Title: XP_001927163.3 keratocan in Sus scrofa

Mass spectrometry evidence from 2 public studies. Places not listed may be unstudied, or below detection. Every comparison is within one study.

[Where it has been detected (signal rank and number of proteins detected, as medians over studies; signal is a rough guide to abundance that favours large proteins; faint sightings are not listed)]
  skeletal muscle — no. 580 of 1800 (2 studies, 510 to 640)
  skeletal muscle (upper arm) — no. 780 of 1600 (1 study)
  skeletal muscle (thigh) — no. 900 of 1700 (1 study)